Proteome of untreated mixed mouse forebrain cultures (rows 1–332 of 3327)

Whole-cell lysates of mixed primary cultures from mouse forebrain were analysed by label-free proteomics. These cultures contain both neurons and glia, such as astrocytes, so the proteome reflects a mix of cell types. They served as the untreated reference in a study of which proteins are stabilized when autophagy or lysosomal degradation is blocked.

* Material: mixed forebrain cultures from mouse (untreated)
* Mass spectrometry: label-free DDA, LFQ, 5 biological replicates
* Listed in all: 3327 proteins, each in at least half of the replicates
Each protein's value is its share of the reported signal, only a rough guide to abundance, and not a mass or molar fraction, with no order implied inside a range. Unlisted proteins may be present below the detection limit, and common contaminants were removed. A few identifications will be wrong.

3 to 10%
gene,protein
Tuba1a/Tuba3a,Tubulin alpha-1A chain

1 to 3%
gene,protein
Actg1,"Actin, cytoplasmic 2"
Atp1a2,Sodium/potassium-transporting ATPase subunit alpha-2
Atp5f1a,"ATP synthase F(1) complex subunit alpha, mitochondrial"
Atp5f1b,"ATP synthase F(1) complex catalytic subunit beta, mitochondrial"
Cltc,Clathrin heavy chain 1
Dpysl2,Dihydropyrimidinase-related protein 2
Sptan1,"Spectrin alpha chain, non-erythrocytic 1"
Tubb2a,Tubulin beta-2A chain

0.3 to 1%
gene,protein_name
Aco2,"Aconitate hydratase, mitochondrial"
Aldoa,Fructose-bisphosphate aldolase A
Ap2b1,AP-2 complex subunit beta
Atp1a3,Sodium/potassium-transporting ATPase subunit alpha-3
Atp6v1a,V-type proton ATPase catalytic subunit A
Basp1,Brain acid soluble protein 1
Camk2b,Calcium/calmodulin-dependent protein kinase type II subunit beta
Ckb,Creatine kinase B-type
Crmp1,Dihydropyrimidinase-related protein 1
Dpysl3,Dihydropyrimidinase-related protein 3
Dpysl5,Dihydropyrimidinase-related protein 5
Dync1h1,Cytoplasmic dynein 1 heavy chain 1
Eef1a1,Elongation factor 1-alpha 1
Eno1,Alpha-enolase
Gapdh,Glyceraldehyde-3-phosphate dehydrogenase
Gfap,Glial fibrillary acidic protein
Gnao1,Guanine nucleotide-binding protein G(o) subunit alpha
Got2,"Aspartate aminotransferase, mitochondrial"
Gpi,Glucose-6-phosphate isomerase
H2bc12/H2bc4/H2bc9/…,Histone H2B type 1-K
H4c1,Histone H4
Hk1,Hexokinase-1
Hsp90aa1,Heat shock protein HSP 90-alpha
Hspa8,Heat shock cognate 71 kDa protein
Hspa9,"Stress-70 protein, mitochondrial"
Hspd1,"60 kDa heat shock protein, mitochondrial"
Map1b,Microtubule-associated protein 1B
Mdh2,"Malate dehydrogenase, mitochondrial"
Ncam1,Neural cell adhesion molecule 1
Nsf,Vesicle-fusing ATPase
Pgk1,Phosphoglycerate kinase 1
Pkm,Pyruvate kinase PKM
Ppia,Peptidyl-prolyl cis-trans isomerase A
Slc25a4,ADP/ATP translocase 1
Sptbn1,"Spectrin beta chain, non-erythrocytic 1"
Stxbp1,Syntaxin-binding protein 1
Syn1,Synapsin-1
Tuba4a,Tubulin alpha-4A chain
Tubb3,Tubulin beta-3 chain
Tubb5,Tubulin beta-5 chain
Vcp,Transitional endoplasmic reticulum ATPase
Vdac1,Non-selective voltage-gated ion channel VDAC1
Vim,Vimentin
Ywhae,14-3-3 protein epsilon
Ywhaz,14-3-3 protein zeta/delta

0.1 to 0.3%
gene_name,name
Aars1,"Alanine--tRNA ligase, cytoplasmic"
Abat,"4-aminobutyrate aminotransferase, mitochondrial"
Acat1,"Acetyl-CoA acetyltransferase, mitochondrial"
Acot7,Cytosolic acyl coenzyme A thioester hydrolase
Actc1/Acta1,"Actin, alpha cardiac muscle 1"
Actn4,Alpha-actinin-4
Aldoc,Fructose-bisphosphate aldolase C
Ank2,Ankyrin-2
Ap2a1,AP-2 complex subunit alpha-1
Ap2a2,AP-2 complex subunit alpha-2
Arf5,ADP-ribosylation factor 5
Arhgdia,Rho GDP-dissociation inhibitor 1
Atp1a1,Sodium/potassium-transporting ATPase subunit alpha-1
Atp1b1,Sodium/potassium-transporting ATPase subunit beta-1
Atp2a2,Sarcoplasmic/endoplasmic reticulum calcium ATPase 2
Atp2b1,Plasma membrane calcium-transporting ATPase 1
Atp2b2,Plasma membrane calcium-transporting ATPase 2
Atp5f1c,"ATP synthase F(1) complex subunit gamma, mitochondrial"
Atp5pb,"ATP synthase peripheral stalk subunit b, mitochondrial"
Atp5pd,"ATP synthase peripheral stalk subunit d, mitochondrial"
Atp5po,"ATP synthase peripheral stalk subunit OSCP, mitochondrial"
Atp6v0a1,V-type proton ATPase 116 kDa subunit a 1
Atp6v1b2,"V-type proton ATPase subunit B, brain isoform"
Atp6v1c1,V-type proton ATPase subunit C 1
Atp6v1e1,V-type proton ATPase subunit E 1
Bdh1,"D-beta-hydroxybutyrate dehydrogenase, mitochondrial"
Cadps,Calcium-dependent secretion activator 1
Calm1,Calmodulin
Calr,Calreticulin
Camk2a,Calcium/calmodulin-dependent protein kinase type II subunit alpha
Canx,Calnexin
Cct2,T-complex protein 1 subunit beta
Cfl1,Cofilin-1
Ckmt1,"Creatine kinase U-type, mitochondrial"
Cntn1,Contactin-1
Cox4i1,"Cytochrome c oxidase subunit 4 isoform 1, mitochondrial"
Cs,"Citrate synthase, mitochondrial"
Cse1l,Exportin-2
Cyc1,"Cytochrome c1, heme protein, mitochondrial"
Cycs,"Cytochrome c, somatic"
Dclk1,Serine/threonine-protein kinase DCLK1
Dlat,"Dihydrolipoyllysine-residue acetyltransferase component of pyruvate dehydrogenase complex, mitochondrial"
Dnm1,Dynamin-1
Dnm1l,Dynamin-1-like protein
Eef2,Elongation factor 2
Eno2,Gamma-enolase
Epb41l1,Band 4.1-like protein 1
Epb41l3,Band 4.1-like protein 3
Fasn,Fatty acid synthase
Fh,"Fumarate hydratase, mitochondrial"
Fscn1,Fascin
Gap43,Neuromodulin
Gdi1,Rab GDP dissociation inhibitor alpha
Gdi2,Rab GDP dissociation inhibitor beta
Gls,"Glutaminase kidney isoform, mitochondrial"
Glud1,"Glutamate dehydrogenase 1, mitochondrial"
Gnb1,Guanine nucleotide-binding protein G(I)/G(S)/G(T) subunit beta-1
Gpd2,"Glycerol-3-phosphate dehydrogenase, mitochondrial"
Gpm6a,Neuronal membrane glycoprotein M6-a
H2ax/H2ac21,Histone H2AX
Hadha,"Trifunctional enzyme subunit alpha, mitochondrial"
Hnrnpa2b1,Heterogeneous nuclear ribonucleoproteins A2/B1
Hnrnpa3,Heterogeneous nuclear ribonucleoprotein A3
Hnrnpk,Heterogeneous nuclear ribonucleoprotein K
Hnrnpu,Heterogeneous nuclear ribonucleoprotein U
Hsp90ab1,Heat shock protein HSP 90-beta
Hsp90b1,Endoplasmin
Hspa5,Endoplasmic reticulum chaperone BiP
Hspe1,"10 kDa heat shock protein, mitochondrial"
Idh3a,"Isocitrate dehydrogenase [NAD] subunit alpha, mitochondrial"
Idh3b,Isocitrate dehydrogenase
Immt,MICOS complex subunit Mic60
Kpnb1,Importin subunit beta-1
Ldha,L-lactate dehydrogenase A chain
Ldhb,L-lactate dehydrogenase B chain
Lrpprc,"Leucine-rich PPR motif-containing protein, mitochondrial"
Macf1,"Microtubule-actin cross-linking factor 1, isoforms 1/2/3/4"
Map1a,Microtubule-associated protein 1A
Map2,Microtubule-associated protein 2
Map6,Microtubule-associated protein 6
Mapt,Microtubule-associated protein tau
Mdh1,"Malate dehydrogenase, cytoplasmic"
Mif,Macrophage migration inhibitory factor
Mtco2,Cytochrome c oxidase subunit 2
Myh10,Myosin-10
Myo5a,Unconventional myosin-Va
Ndufs1,"NADH-ubiquinone oxidoreductase 75 kDa subunit, mitochondrial"
Nefm,Neurofilament medium polypeptide
Nme2,Nucleoside diphosphate kinase B
Oat,"Ornithine aminotransferase, mitochondrial"
Ogdh,2-oxoglutarate dehydrogenase complex component E1
Opa1,"Dynamin-like GTPase OPA1, mitochondrial"
Oxct1,"Succinyl-CoA:3-ketoacid coenzyme A transferase 1, mitochondrial"
Pc,"Pyruvate carboxylase, mitochondrial"
Pdhb,"Pyruvate dehydrogenase E1 component subunit beta, mitochondrial"
Pdia3,Protein disulfide-isomerase A3
Pebp1,Phosphatidylethanolamine-binding protein 1
Pgam1,Phosphoglycerate mutase 1
Phb1,Prohibitin 1
Ppp2r1a,Serine/threonine-protein phosphatase 2A 65 kDa regulatory subunit A alpha isoform
Ppp3ca,Protein phosphatase 3 catalytic subunit alpha
Prdx2,Peroxiredoxin-2
Prdx5,"Peroxiredoxin-5, mitochondrial"
Psap,Prosaposin
Pygb,"Glycogen phosphorylase, brain form"
Rab1a,Ras-related protein Rab-1A
Rab2a,Ras-related protein Rab-2A
Rab3a,Ras-related protein Rab-3A
Rab6a,Ras-related protein Rab-6A
Rab7a,Ras-related protein Rab-7a
Rtn1,Reticulon-1
Rtn3,Reticulon-3
Rtn4,Reticulon-4
Sdha,"Succinate dehydrogenase [ubiquinone] flavoprotein subunit, mitochondrial"
Slc1a2,Excitatory amino acid transporter 2
Slc1a3,Excitatory amino acid transporter 1
Slc25a12,"Electrogenic aspartate/glutamate antiporter SLC25A12, mitochondrial"
Slc25a3,Solute carrier family 25 member 3
Slc25a5,ADP/ATP translocase 2
Slc3a2,Amino acid transporter heavy chain SLC3A2
Snap25,Synaptosomal-associated protein 25
Snap91,Clathrin coat assembly protein AP180
Snca,Alpha-synuclein
Sptbn2,Spectrin beta chain
Stx1b,Syntaxin-1B
Syn2,Synapsin-2
Syt1,Synaptotagmin-1
Thy1,Thy-1 membrane glycoprotein
Tkt,Transketolase
Tpi1,Triosephosphate isomerase
Tubb4a,Tubulin beta-4A chain
Tubb4b,Tubulin beta-4B chain
Uba1,Ubiquitin-like modifier-activating enzyme 1
Uchl1,Ubiquitin carboxyl-terminal hydrolase isozyme L1
Uqcrc1,"Cytochrome b-c1 complex subunit 1, mitochondrial"
Uqcrc2,"Cytochrome b-c1 complex subunit 2, mitochondrial"
Vamp2,Vesicle-associated membrane protein 2
Vdac2,Non-selective voltage-gated ion channel VDAC2
Vdac3,Non-selective voltage-gated ion channel VDAC3
Vsnl1,Visinin-like protein 1
Ywhag,14-3-3 protein gamma
Ywhaq,14-3-3 protein theta

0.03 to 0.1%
gene,protein_name
Acadl,"Long-chain specific acyl-CoA dehydrogenase, mitochondrial"
Acat2,"Acetyl-CoA acetyltransferase, cytosolic"
Acly,ATP-citrate synthase
Acsbg1,Long-chain-fatty-acid--CoA ligase ACSBG1
Acsl6,Long-chain-fatty-acid--CoA ligase 6
Actr3,Actin-related protein 3
Add1,Alpha-adducin
Ahcyl1,S-adenosylhomocysteine hydrolase-like protein 1
Aldh18a1,Delta-1-pyrroline-5-carboxylate synthase
Aldh2,"Aldehyde dehydrogenase, mitochondrial"
Aldh5a1,"Succinate-semialdehyde dehydrogenase, mitochondrial"
Amph,Amphiphysin
Ap2m1,AP-2 complex subunit mu
Apoe,Apolipoprotein E
Arf2,ADP-ribosylation factor 2
Arl8a,ADP-ribosylation factor-like protein 8A
Atp5f1d,"ATP synthase F(1) complex subunit delta, mitochondrial"
Atp5mf,"ATP synthase F(0) complex subunit f, mitochondrial"
Atp5pf,"ATP synthase peripheral stalk subunit F6, mitochondrial"
Atp6v0d1,V-type proton ATPase subunit d 1
Atp6v1d,V-type proton ATPase subunit D
Atp6v1h,V-type proton ATPase subunit H
Bsn,Protein bassoon
Cand1,Cullin-associated NEDD8-dissociated protein 1
Cap1,Adenylyl cyclase-associated protein 1
Capza2,F-actin-capping protein subunit alpha-2
Cct3,T-complex protein 1 subunit gamma
Cct4,T-complex protein 1 subunit delta
Cct6a,T-complex protein 1 subunit zeta
Cct7,T-complex protein 1 subunit eta
Cct8,T-complex protein 1 subunit theta
Cd47,Leukocyte surface antigen CD47
Cisd1,CDGSH iron-sulfur domain-containing protein 1
Cnp,"2',3'-cyclic-nucleotide 3'-phosphodiesterase"
Cox5a,"Cytochrome c oxidase subunit 5A, mitochondrial"
Cox6a1,"Cytochrome c oxidase subunit 6A1, mitochondrial"
Ctnna2,Catenin alpha-2
Ctnnb1,Catenin beta-1
Cyb5r3,NADH-cytochrome b5 reductase 3
Cyfip2,Cytoplasmic FMR1-interacting protein 2
Dbi,Acyl-CoA-binding protein
Dbn1,Drebrin
Dctn1,Dynactin subunit 1
Dctn2,Dynactin subunit 2
Ddx39b,Spliceosome RNA helicase Ddx39b
Dhrs1,Dehydrogenase/reductase SDR family member 1
Dld,"Dihydrolipoyl dehydrogenase, mitochondrial"
Dlst,"Dihydrolipoyllysine-residue succinyltransferase component of 2-oxoglutarate dehydrogenase complex, mitochondrial"
Dpysl4,Dihydropyrimidinase-related protein 4
Echs1,"Enoyl-CoA hydratase, mitochondrial"
Eif4a1,Eukaryotic initiation factor 4A-I
Ganab,Neutral alpha-glucosidase AB
Gatd3,"Glutamine amidotransferase-like class 1 domain-containing protein 3, mitochondrial"
Gnaq,Guanine nucleotide-binding protein G(q) subunit alpha
Gng2,Guanine nucleotide-binding protein G(I)/G(S)/G(O) subunit gamma-2
Got1,"Aspartate aminotransferase, cytoplasmic"
Gstp1/Gstp2,Glutathione S-transferase P 1
Hint1,Adenosine 5'-monophosphoramidase HINT1
Hnrnpa1,Heterogeneous nuclear ribonucleoprotein A1
Hnrnph1,Heterogeneous nuclear ribonucleoprotein H
Hnrnpl,Heterogeneous nuclear ribonucleoprotein L
Hnrnpm,Heterogeneous nuclear ribonucleoprotein M
Hspa12a,Heat shock 70 kDa protein 12A
Hspa4,Heat shock 70 kDa protein 4
Hsph1,Heat shock protein 105 kDa
Hyou1,Hypoxia up-regulated protein 1
Idh1,Isocitrate dehydrogenase [NADP] cytoplasmic
Idh2,"Isocitrate dehydrogenase [NADP], mitochondrial"
Idh3g,"Isocitrate dehydrogenase [NAD] subunit gamma 1, mitochondrial"
Ina,Alpha-internexin
Kif5c,Kinesin heavy chain isoform 5C
L1cam,Neural cell adhesion molecule L1
Letm1,Mitochondrial proton/calcium exchanger protein
Lonp1,"Lon protease homolog, mitochondrial"
Macroh2a2,Core histone macro-H2A.2
Matr3,Matrin-3
Mtch2,Mitochondrial carrier homolog 2
Napb,Beta-soluble NSF attachment protein
Nckap1,Nck-associated protein 1
Ndufa10,"NADH dehydrogenase [ubiquinone] 1 alpha subcomplex subunit 10, mitochondrial"
Ndufa8,NADH dehydrogenase [ubiquinone] 1 alpha subcomplex subunit 8
Ndufa9,"NADH dehydrogenase [ubiquinone] 1 alpha subcomplex subunit 9, mitochondrial"
Ndufs2,"NADH dehydrogenase [ubiquinone] iron-sulfur protein 2, mitochondrial"
Ndufs3,"NADH dehydrogenase [ubiquinone] iron-sulfur protein 3, mitochondrial"
Ndufv1,"NADH dehydrogenase [ubiquinone] flavoprotein 1, mitochondrial"
Npepps,Puromycin-sensitive aminopeptidase
Nptn,Neuroplastin
Ogdhl,"2-oxoglutarate dehydrogenase-like, mitochondrial"
P4hb,Protein disulfide-isomerase
Pdha1,"Pyruvate dehydrogenase E1 component subunit alpha, somatic form, mitochondrial"
Pdia6,Protein disulfide-isomerase A6
Pfkl,"ATP-dependent 6-phosphofructokinase, liver type"
Pfkm,"ATP-dependent 6-phosphofructokinase, muscle type"
Pfkp,"ATP-dependent 6-phosphofructokinase, platelet type"
Pfn1,Profilin-1
Phb2,Prohibitin-2
Plec,Plectin
Ppib,Peptidyl-prolyl cis-trans isomerase B
Ppp1cb,Serine/threonine-protein phosphatase PP1-beta catalytic subunit
Prdx3,"Thioredoxin-dependent peroxide reductase, mitochondrial"
Prdx6,Peroxiredoxin-6
Prkar2b,cAMP-dependent protein kinase type II-beta regulatory subunit
Rab10,Ras-related protein Rab-10
Rab14,Ras-related protein Rab-14
Rac1/Rac2,Ras-related C3 botulinum toxin substrate 1
Rap1gds1,Rap1 GTPase-GDP dissociation stimulator 1
Rplp2,Large ribosomal subunit protein P2
Rpn1,Dolichyl-diphosphooligosaccharide--protein glycosyltransferase subunit 1
Rpn2,Dolichyl-diphosphooligosaccharide--protein glycosyltransferase subunit 2
Rps3,Small ribosomal subunit protein uS3
Septin11,Septin-11
Septin5,Septin-5
Septin7,Septin-7
Sfpq,"Splicing factor, proline- and glutamine-rich"
Sfxn3,Sideroflexin-3
Slc12a5,Solute carrier family 12 member 5
Slc25a22,Mitochondrial glutamate carrier 1
Slc4a10,Sodium-driven chloride bicarbonate exchanger
Slc4a4,Electrogenic sodium bicarbonate cotransporter 1
Slc6a1,Sodium- and chloride-dependent GABA transporter 1
Sncb,Beta-synuclein
Sod1,Superoxide dismutase [Cu-Zn]
Srcin1,SRC kinase signaling inhibitor 1
Stx1a,Syntaxin-1A
Sucla2,"Succinate--CoA ligase [ADP-forming] subunit beta, mitochondrial"
Sv2a,Synaptic vesicle glycoprotein 2A
Syp,Synaptophysin
Tcp1,T-complex protein 1 subunit alpha
Tpm3-rs7,"Tropomyosin 3, related sequence 7"
Tufm,"Elongation factor Tu, mitochondrial"
Uqcrfs1,"Cytochrome b-c1 complex subunit Rieske, mitochondrial"
Vat1,Synaptic vesicle membrane protein VAT-1 homolog
Vps35,Vacuolar protein sorting-associated protein 35
Wdr1,WD repeat-containing protein 1
Ywhab,14-3-3 protein beta/alpha
Ywhah,14-3-3 protein eta

Cytoskeletal proteins lead the list, among them alpha and beta tubulins, actin and spectrins, together with mitochondrial ATP synthase subunits and glycolytic enzymes. Neuronal proteins such as the dihydropyrimidinase-related proteins, tubulin beta-3, syntaxin-binding protein 1 and synapsin-1 sit alongside the astrocyte markers GFAP, vimentin and the Na+/K+-ATPase alpha-2 subunit, consistent with a mixed neuron-glia culture.